XP_020935204.1, dystrophin isoform X3, Sus scrofa

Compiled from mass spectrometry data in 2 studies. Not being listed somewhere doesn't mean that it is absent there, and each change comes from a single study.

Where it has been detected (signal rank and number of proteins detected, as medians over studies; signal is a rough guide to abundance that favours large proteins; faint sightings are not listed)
- heart: rank 160 of 900 (1 study)

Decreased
- skeletal muscle of domestic pigs; DMD exon 52 deletion vs wild type, younger than 1 week: quantified only in WT <1 week (n=4)
- skeletal muscle of domestic pigs; DMD exon 52 deletion vs wild type, 4 months old: quantified only in WT 4 months (n=4)